== Danio rerio Adenylate kinase 2, mitochondrial (ak2) [Q1L8L9] ==

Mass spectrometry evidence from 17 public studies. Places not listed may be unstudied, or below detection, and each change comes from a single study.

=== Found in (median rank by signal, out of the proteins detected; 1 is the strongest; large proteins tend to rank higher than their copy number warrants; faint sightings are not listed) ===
- sperm: no. 130 of 4700 (1 study)
- liver: no. 210 of 5200 (1 study)
- embryo: no. 440 of 3800 (3 studies, 270 to 570)
- brain: no. 220 of 800 (1 study)
- PAC2 cells: no. 820 of 6400 (1 study)
- testis: no. 400 of 1100 (1 study)
- endothelial cells: no. 570 of 2000 (1 study)
- gastrointestinal tract: no. 530 of 1700 (1 study)
- larva: no. 870 of 3700 (2 studies, 540 to 1200)
- atrium: no. 1100 of 5300 (1 study)
- heart atrium: no. 500 of 830 (1 study)
- larval trunk: no. 1400 of 5700 (1 study)
- ventricle: no. 1400 of 5000 (1 study)
- retina: no. 860 of 1300 (1 study)
- eye: no. 1800 of 2700 (1 study)